Oryza sativa Os06g0157000 protein (Os06g0157000)

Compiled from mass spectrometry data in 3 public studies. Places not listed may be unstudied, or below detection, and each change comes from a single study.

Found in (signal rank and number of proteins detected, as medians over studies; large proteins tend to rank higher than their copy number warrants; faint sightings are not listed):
  seed  rank 640 of 6000 (1 study)
  leaf  rank 870 of 7700 (2 studies, 570 to 1200)
  seedling  rank 660 of 4200 (1 study)

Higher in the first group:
  150 mM NaCl (12 h) vs untreated — leaves of two-week-old hydroponically grown rice plants — 1.5x (n=3)